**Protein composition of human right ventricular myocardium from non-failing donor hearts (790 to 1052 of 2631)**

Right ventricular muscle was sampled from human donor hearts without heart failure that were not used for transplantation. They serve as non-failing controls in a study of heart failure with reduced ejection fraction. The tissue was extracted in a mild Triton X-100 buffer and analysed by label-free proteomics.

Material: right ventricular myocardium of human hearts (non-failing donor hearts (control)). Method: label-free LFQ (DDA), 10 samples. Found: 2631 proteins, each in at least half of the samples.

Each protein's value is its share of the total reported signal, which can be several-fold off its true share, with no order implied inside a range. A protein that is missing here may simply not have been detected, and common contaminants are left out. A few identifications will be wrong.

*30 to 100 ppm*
Alanine--tRNA ligase, cytoplasmic (AARS1); Low molecular weight phosphotyrosine protein phosphatase (ACP1); Medium-chain acyl-CoA ligase ACSF2, mitochondrial (ACSF2); Acyl-CoA synthetase short-chain family member 3, mitochondrial (ACSS3); Adenylosuccinate lyase (ADSL); Aldehyde dehydrogenase family 3 member A2 (ALDH3A2); Ankyrin-3 (ANK3); Acidic leucine-rich nuclear phosphoprotein 32 family member A (ANP32A); AP-2 complex subunit alpha-1 (AP2A1); AP-2 complex subunit mu (AP2M1); Acylamino-acid-releasing enzyme (APEH); DNA repair nuclease/redox regulator APEX1 (APEX1); Apolipoprotein B-100 (APOB); DCC-interacting protein 13-alpha (APPL1); Adenine phosphoribosyltransferase (APRT); Damage-control phosphatase ARMT1 (ARMT1); Actin-related protein 2/3 complex subunit 2 (ARPC2); Actin-related protein 2/3 complex subunit 4 (ARPC4); Ecto-ADP-ribosyltransferase 3 (ART3); Probable bifunctional dTTP/UTP pyrophosphatase/methyltransferase protein (ASMTL); Sodium/potassium-transporting ATPase subunit alpha-2 (ATP1A2).
V-type proton ATPase catalytic subunit A (ATP6V1A); ATP synthase mitochondrial F1 complex assembly factor 1 (ATPAF1); ATP synthase mitochondrial F1 complex assembly factor 2 (ATPAF2); Basal cell adhesion molecule (BCAM); 2-oxoisovalerate dehydrogenase subunit alpha, mitochondrial (BCKDHA); Carotenoid-cleaving dioxygenase, mitochondrial (BCO2); Mitochondrial chaperone BCS1 (BCS1L); Ester hydrolase C11orf54 (C11orf54); Complement component C7 (C7); UPF0598 protein C8orf82 (C8orf82); Calcyclin-binding protein (CACYBP); Calcium/calmodulin-dependent protein kinase type II subunit delta (CAMK2D); Cullin-associated NEDD8-dissociated protein 1 (CAND1); F-actin-capping protein subunit alpha-2 (CAPZA2); Calcium-regulated heat-stable protein 1 (CARHSP1); Carbonyl reductase [NADPH] 1 (CBR1); T-complex protein 1 subunit beta (CCT2); T-complex protein 1 subunit gamma (CCT3); T-complex protein 1 subunit zeta (CCT6A); T-complex protein 1 subunit eta (CCT7); T-complex protein 1 subunit theta (CCT8).
Hematopoietic progenitor cell antigen CD34 (CD34); Liver carboxylesterase 1 (CES1); Calmegin (CLGN); CAP-Gly domain-containing linker protein 1 (CLIP1); Clusterin (CLU); Citramalyl-CoA lyase, mitochondrial (CLYBL); CB1 cannabinoid receptor-interacting protein 1 (CNRIP1); Bifunctional coenzyme A synthase (COASY); Catechol O-methyltransferase (COMT); Coatomer subunit alpha (COPA); COP9 signalosome complex subunit 2 (COPS2); COP9 signalosome complex subunit 4 (COPS4); COP9 signalosome complex subunit 5 (COPS5); Coenzyme Q-binding protein COQ10 homolog A, mitochondrial (COQ10A); NADPH-dependent 3-demethoxyubiquinone 3-hydroxylase, mitochondrial (COQ7); Cytochrome c oxidase assembly protein COX20, mitochondrial (COX20); Serine/threonine-protein phosphatase CPPED1 (CPPED1); Cysteine and glycine-rich protein 1 (CSRP1); Procathepsin L (CTSL); Cullin-5 (CUL5); Cytochrome b5 (CYB5A).
Dystroglycan 1 (DAG1); Dynactin subunit 2 (DCTN2); DNA damage-binding protein 1 (DDB1); ATP-dependent RNA helicase DDX1 (DDX1); Spliceosome RNA helicase DDX39B (DDX39B); DnaJ homolog subfamily A member 2 (DNAJA2); Aspartyl aminopeptidase (DNPEP); 5-hydroxymethyl-dUMP N-hydrolase (DNPH1); Dihydropyrimidinase-related protein 3 (DPYSL3); Ethylmalonyl-CoA decarboxylase (ECHDC1); Enoyl-CoA hydratase domain-containing protein 2, mitochondrial (ECHDC2); Eukaryotic translation initiation factor 2 subunit 1 (EIF2S1); Elongin-B (ELOB); Elongin-C (ELOC); Gamma-enolase (ENO2); Endoplasmic reticulum resident protein 29 (ERP29); Endoplasmic reticulum resident protein 44 (ERP44); Extended synaptotagmin-1 (ESYT1); Fumarylacetoacetase (FAH); Phenylalanine--tRNA ligase beta subunit (FARSB); Fatty acid synthase (FASN).
Fibulin-1 (FBLN1); Fascin (FSCN1); Lysosomal alpha-glucosidase (GAA); ATPase GET3 (GET3); Elongation factor G, mitochondrial (GFM1); Glutathione hydrolase 5 proenzyme (GGT5); Glyoxalase domain-containing protein 4 (GLOD4); Glutaredoxin-1 (GLRX); Glutaredoxin-related protein 5, mitochondrial (GLRX5); Guanine nucleotide-binding protein subunit alpha-11 (GNA11); Glycerol-3-phosphate dehydrogenase [NAD(+)], cytoplasmic (GPD1); Glycerol-3-phosphate dehydrogenase, mitochondrial (GPD2); Glutathione peroxidase 1 (GPX1); Phospholipid hydroperoxide glutathione peroxidase GPX4 (GPX4); Glutathione S-transferase theta-1 (GSTT1); HBS1-like protein (HBS1L); 5'-deoxynucleotidase HDDC2 (HDDC2); Hepatoma-derived growth factor (HDGF); Protein-cysteine N-palmitoyltransferase HHAT-like protein (HHATL); HLA class I histocompatibility antigen, A alpha chain (HLA-A); Hydroxymethylglutaryl-CoA synthase, mitochondrial (HMGCS2).
Heterogeneous nuclear ribonucleoprotein A1 (HNRNPA1/HNRNPA1L2); Heterogeneous nuclear ribonucleoproteins A2/B1 (HNRNPA2B1); Heterogeneous nuclear ribonucleoprotein D0 (HNRNPD); Heterogeneous nuclear ribonucleoprotein U (HNRNPU); (3R)-3-hydroxyacyl-CoA dehydrogenase (HSD17B8); Basement membrane-specific heparan sulfate proteoglycan core protein (HSPG2); E3 ubiquitin-protein ligase HUWE1 (HUWE1); Hypoxia up-regulated protein 1 (HYOU1); Iron-sulfur cluster assembly factor IBA57, mitochondrial (IBA57); Immunoglobulin heavy variable 3-7 (IGHV3-7/IGHV3-48/IGHV3-11/…); Immunoglobulin kappa variable 3-11 (IGKV3-11/IGKV3D-11); Importin-5 (IPO5); Importin-7 (IPO7); Ras GTPase-activating-like protein IQGAP1 (IQGAP1); Inter-alpha-trypsin inhibitor heavy chain H1 (ITIH1); Kelch-like protein 41 (KLHL41); Serine beta-lactamase-like protein LACTB, mitochondrial (LACTB); Laminin subunit alpha-4 (LAMA4); Lysosome-associated membrane glycoprotein 1 (LAMP1); Ragulator complex protein LAMTOR1 (LAMTOR1); Leucine--tRNA ligase, mitochondrial (LARS2).
Phospholysine phosphohistidine inorganic pyrophosphate phosphatase (LHPP); LIM and senescent cell antigen-like-containing domain protein 1 (LIMS1); Vesicular integral-membrane protein VIP36 (LMAN2); Lamin-B1 (LMNB1); Lysophospholipase-like protein 1 (LYPLAL1); Alpha-mannosidase 2C1 (MAN2C1); Mitogen-activated protein kinase 14 (MAPK14); Cell surface glycoprotein MUC18 (MCAM); Methylcrotonoyl-CoA carboxylase beta chain, mitochondrial (MCCC2); Enoyl-[acyl-carrier-protein] reductase, mitochondrial (MECR); Microfibril-associated glycoprotein 4 (MFAP4); Mitochondrial fission factor (MFF); Mitofusin-2 (MFN2); Monoglyceride lipase (MGLL); Muscular LMNA-interacting protein (MLIP); Malonyl-CoA decarboxylase, mitochondrial (MLYCD); Molybdopterin synthase catalytic subunit (MOCS2); Large ribosomal subunit protein mL46 (MRPL46); Small ribosomal subunit protein mS22 (MRPS22); NADH-ubiquinone oxidoreductase chain 4 (MT-ND4); Myosin-1 (MYH1/MYH8).
Myosin regulatory light chain 2, atrial isoform (MYL7); Myosin light chain kinase 3 (MYLK3); NEDD8-activating enzyme E1 regulatory subunit (NAE1); N-acetylneuraminate-9-phosphate synthase (NANS); Nucleosome assembly protein 1-like 4 (NAP1L4); Neural cell adhesion molecule 1 (NCAM1); Nucleolin (NCL); BOS complex subunit NCLN (NCLN); Protein NDRG3 (NDRG3); NADH dehydrogenase [ubiquinone] 1 alpha subcomplex subunit 1 (NDUFA1); NADH dehydrogenase [ubiquinone] 1 alpha subcomplex subunit 2 (NDUFA2); NADH dehydrogenase [ubiquinone] 1 alpha subcomplex assembly factor 3 (NDUFAF3); NADH dehydrogenase [ubiquinone] 1 alpha subcomplex assembly factor 4 (NDUFAF4); NADH dehydrogenase (ubiquinone) complex I, assembly factor 6 (NDUFAF6); NADH dehydrogenase [ubiquinone] 1 beta subcomplex subunit 2, mitochondrial (NDUFB2); NADH dehydrogenase [ubiquinone] 1 beta subcomplex subunit 7 (NDUFB7); Nestin (NES); Cysteine desulfurase (NFS1); NLR family member X1 (NLRX1); Iron-sulfur cluster transfer protein NUBPL (NUBPL); OCIA domain-containing protein 1 (OCIAD1).
5-oxoprolinase (OPLAH); Platelet-activating factor acetylhydrolase IB subunit beta (PAFAH1B1); Bifunctional phosphoribosylaminoimidazole carboxylase/phosphoribosylaminoimidazole succinocarboxamide synthetase (PAICS); Palladin (PALLD); Beta-parvin (PARVB); [Pyruvate dehydrogenase (acetyl-transferring)] kinase isozyme 1, mitochondrial (PDK1); [Pyruvate dehydrogenase (acetyl-transferring)] kinase isozyme 4, mitochondrial (PDK4); PDZ and LIM domain protein 3 (PDLIM3); Xaa-Pro dipeptidase (PEPD); Phosphopentomutase (PGM2); Phosphatidylinositol-binding clathrin assembly protein (PICALM); Perilipin-3 (PLIN3); Polyribonucleotide nucleotidyltransferase 1, mitochondrial (PNPT1); Polymerase delta-interacting protein 2 (POLDIP2); Popeye domain-containing protein 1 (POPDC1); Peptidyl-prolyl cis-trans isomerase B (PPIB); Protein phosphatase 1 regulatory subunit 7 (PPP1R7); Prosaposin (PSAP); Proteasome subunit alpha type-3 (PSMA3); Proteasome subunit beta type-5 (PSMB5); 26S proteasome regulatory subunit 7 (PSMC2).
26S proteasome regulatory subunit 6A (PSMC3); 26S proteasome non-ATPase regulatory subunit 12 (PSMD12); 26S proteasome non-ATPase regulatory subunit 13 (PSMD13); 26S proteasome non-ATPase regulatory subunit 2 (PSMD2); 26S proteasome non-ATPase regulatory subunit 3 (PSMD3); 26S proteasome non-ATPase regulatory subunit 6 (PSMD6); Small ribosomal subunit protein mS39 (PTCD3); N-acetyltaurine hydrolase (PTER); Prostaglandin E synthase 3 (PTGES3); Prostaglandin F2 receptor negative regulator (PTGFRN); Prostaglandin reductase 1 (PTGR1); Serine/threonine-protein phosphatase 2A activator (PTPA); Nicotinate-nucleotide pyrophosphorylase [carboxylating] (QPRT); Ras-related protein Rab-14 (RAB14); Ras-related protein Rab-5A (RAB5A); Ras-related protein Rab-7a (RAB7A); UV excision repair protein RAD23 homolog A (RAD23A); Retinol dehydrogenase 14 (RDH14); Radixin (RDX); 2-iminobutanoate/2-iminopropanoate deaminase (RIDA); Regulator of microtubule dynamics protein 1 (RMDN1).
Aminopeptidase B (RNPEP); RNA-splicing ligase RtcB homolog (RTCB); Reticulon-4 (RTN4); NAD(P)H oxidoreductase RTN4IP1, mitochondrial (RTN4IP1); Protein S100-A4 (S100A4); Serine--tRNA ligase, cytoplasmic (SARS1); Ribosome maturation protein SBDS (SBDS); Lysosome membrane protein 2 (SCARB2); Sec1 family domain-containing protein 1 (SCFD1); Protein SCO1 homolog, mitochondrial (SCO1); Succinate dehydrogenase [ubiquinone] cytochrome b small subunit, mitochondrial (SDHD); Antithrombin-III (SERPINC1); Pigment epithelium-derived factor (SERPINF1); Alpha-sarcoglycan (SGCA); Serine hydroxymethyltransferase, mitochondrial (SHMT2); NAD-dependent protein deacylase sirtuin-5, mitochondrial (SIRT5); Extracellular superoxide dismutase [Cu-Zn] (SOD3); Sorbitol dehydrogenase (SORD); Mitochondrial inner membrane m-AAA protease component paraplegin (SPG7); Signal transducer and activator of transcription 3 (STAT3); Small ubiquitin-related modifier 2 (SUMO2).
Synaptopodin 2-like protein (SYNPO2L); TAR DNA-binding protein 43 (TARDBP); T-complex protein 1 subunit alpha (TCP1); Protein TFG (TFG); Mitochondrial import inner membrane translocase subunit TIM44 (TIMM44); Complex I assembly factor TIMMDC1, mitochondrial (TIMMDC1); Transmembrane emp24 domain-containing protein 10 (TMED10); Transmembrane protein 205 (TMEM205); Thioredoxin-related transmembrane protein 4 (TMX4); 182 kDa tankyrase-1-binding protein (TNKS1BP1); Tensin-1 (TNS1); Tropomyosin alpha-4 chain (TPM4); Trafficking protein particle complex subunit 6B (TRAPPC6B); Translocator protein (TSPO); Thioredoxin, mitochondrial (TXN2); Thioredoxin domain-containing protein 5 (TXNDC5); Thymidine phosphorylase (TYMP); Ubiquitin-conjugating enzyme E2 variant 1 (UBE2V1/UBE2V2); UBX domain-containing protein 4 (UBXN4); UDP-glucose:glycoprotein glucosyltransferase 1 (UGGT1); Vesicle-associated membrane protein-associated protein B/C (VAPB).
Synaptic vesicle membrane protein VAT-1 homolog (VAT1); Very low-density lipoprotein receptor (VLDLR); Vacuolar protein sorting-associated protein 29 (VPS29); Vacuolar protein sorting-associated protein 35 (VPS35); Vitronectin (VTN); Xin actin-binding repeat-containing protein 1 (XIRP1); Xaa-Pro aminopeptidase 3 (XPNPEP3); Exportin-1 (XPO1); X-ray repair cross-complementing protein 5 (XRCC5); X-ray repair cross-complementing protein 6 (XRCC6); 14-3-3 protein eta (YWHAH).